**Gallus gallus KMT2C [histone H3]-lysine(4) N-methyltransferase**

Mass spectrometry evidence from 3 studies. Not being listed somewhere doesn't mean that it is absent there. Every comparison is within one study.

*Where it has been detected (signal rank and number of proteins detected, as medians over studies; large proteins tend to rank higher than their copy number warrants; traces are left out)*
* bursa of Fabricius (Gallus gallus with Reticuloendotheliosis virus)  no. 3200 of 5600 (1 study)
* midbrain  no. 3500 of 5800 (1 study)

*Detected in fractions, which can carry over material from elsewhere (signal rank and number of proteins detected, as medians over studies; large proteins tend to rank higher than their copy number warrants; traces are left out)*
* DT40 cells, chromatin  no. 1500 of 5700 (1 study)